== tnni1c, Troponin I, skeletal, slow c in Danio rerio ==

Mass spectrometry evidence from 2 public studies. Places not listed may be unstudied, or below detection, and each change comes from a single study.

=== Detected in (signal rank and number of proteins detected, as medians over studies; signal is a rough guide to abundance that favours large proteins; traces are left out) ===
- larval trunk [#630 of 5700 (1 study)]
- atrium [#1800 of 5300 (1 study)]
- ventricle [#2500 of 5000 (1 study)]